MMP1487 Lactaldehyde dehydrogenase, Methanococcus maripaludis [Q6LX65]

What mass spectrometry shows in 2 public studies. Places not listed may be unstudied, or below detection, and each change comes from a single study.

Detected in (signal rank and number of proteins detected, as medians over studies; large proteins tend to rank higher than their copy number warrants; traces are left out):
* cultured cells; #570 of 1200 (2 studies, 490 to 650)
* cultured cells (Methanococcus maripaludis with Desulfovibrio vulgaris); #1800 of 3000 (1 study)

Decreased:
* HR2 coculture sample 1000 vs ancestral coculture — syntrophic coculture of Methanococcus maripaludis and Desulfovibrio vulgaris — 2.8x (n=5)